**Mus musculus Ankrd1, Ankyrin repeat domain-containing protein 1**

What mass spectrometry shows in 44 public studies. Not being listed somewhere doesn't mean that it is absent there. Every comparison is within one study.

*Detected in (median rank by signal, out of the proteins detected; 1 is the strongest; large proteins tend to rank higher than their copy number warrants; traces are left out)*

cardiomyocytes  #870 of 3900 (2 studies, 600 to 1100)
heart left ventricle  #960 of 4700 (2 studies, 630 to 1300)
C2C12 myotubes  #1100 of 5300 (2 studies, 550 to 1700)
heart infarct border zone  #1200 of 2900 (1 study)
right atrium  #1600 of 5500 (2 studies, 1100 to 2100)
left atrium  #1700 of 5300 (2 studies, 1600 to 1800)
heart  #1900 of 4400 (21 studies, middle half 1400 to 2300)
left ventricle  #2000 of 4900 (4 studies, 1600 to 2300)
small cell lung cancer cells  #2600 of 5700 (1 study)
right ventricle  #2400 of 4900 (2 studies, 2100 to 2800)
cardiac outflow tract  #2800 of 6200 (1 study)
muscle stem cells  #3500 of 6900 (1 study)
primary myoblasts  #3900 of 6000 (1 study)
diaphragm  #4200 of 6100 (1 study)

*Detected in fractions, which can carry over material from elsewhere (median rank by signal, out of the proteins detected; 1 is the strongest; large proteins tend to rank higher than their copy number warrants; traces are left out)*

heart left ventricle, soluble fraction  #600 of 3800 (1 study)

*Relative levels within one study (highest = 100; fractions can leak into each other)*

right atrium 100, left ventricle 55, left atrium 44, right ventricle 28
heart 100

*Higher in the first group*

Bud23 knockout (Mck-Cre) vs Cre-negative littermate control [hearts of 26-day-old Bud23 fl/fl mice]: 5.5× (n=3)
heterozygous Chchd10 mutant knock-in vs wild type [heart tissue of mice]: 2.6× (n=4)
cardiac-specific Cox10 knockout vs wild type [heart of young mice]: 2.8× (n=5)
transverse aortic constriction (7 days) vs sham surgery (7 days) [heart tissue of adult mice]: 2.2× (n=4)
Barth syndrome model vs wild type, both given solvent [heart tissue of mice]: 13× (n=3)
AAV wild-type Rbm20 vs PBS, in wild-type mice [hearts of mice]: 1.5× (n=4)
Rbm20-R636Q homozygous (DCM) vs wild type, both given PBS [hearts of mice]: 3.7× (n=4)
Alpk3 W1538X mutant (control AAV9) vs wild type [hearts of adult C57BL/6J mice]: 2.8× (n=5)
Rbm20 P635L knock-in vs wild type [NP-40 soluble fraction of left ventricles of 14-17 week old mice]: 2.8× (n=6)
Rbm20 R636Q knock-in vs wild type [NP-40 soluble fraction of left ventricles of 14-17 week old mice]: 2.7× (n=6)
Rbm20 knockout vs wild type [NP-40 soluble fraction of left ventricles of 14-17 week old mice]: 2.3× (n=4)
cardiomyocyte Rhot1/2 knockout vs control, at 1 day of age [left ventricular heart tissue of mice with cardiomyocyte-selective Rhot1/2 deletion or controls]: 1.3× (n=6)
cardiomyocyte Rhot1/2 knockout vs control, at 4 weeks of age [left ventricular heart tissue of mice with cardiomyocyte-selective Rhot1/2 deletion or controls]: 1.7× (n=6)
polypharmacy vs control, old males [left ventricle of old male C57BL/6JArc mice]: 2× (n=7)
Pkp2 conditional knockout vs control [right ventricle of mice]: 1.4× (n=5)
chronic hypoxia vs standard chow diet (normoxia) [right ventricle of adult mice]: 3.5× (n=4)

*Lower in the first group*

6-AN/Cys@ZIF-8 (24 h) vs untreated [mouse Hepa1-6 hepatoma cells]: 1.7× (n=4)

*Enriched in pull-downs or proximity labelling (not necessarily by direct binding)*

FAM134B1/FAM134B2 complex pull-down vs uninduced control [BiCAP GFP-trap pull-downs of FAM134B1-Venus fragment complexes from C2C12 myotubes]: 3.9× (n=4)

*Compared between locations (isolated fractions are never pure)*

right atrium vs right ventricle [heart tissue of mice]: 3.4× higher (n=3)